# NADH dehydrogenase [ubiquinone] flavoprotein 2, mitochondrial (XP_017266650.1) in Kryptolebias marmoratus

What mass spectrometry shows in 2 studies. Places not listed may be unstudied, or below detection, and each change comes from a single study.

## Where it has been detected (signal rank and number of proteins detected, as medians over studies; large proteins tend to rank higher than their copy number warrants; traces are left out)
forebrain; rank 510 of 1200 (1 study)
brain; rank 460 of 810 (1 study)
liver; rank 490 of 800 (1 study)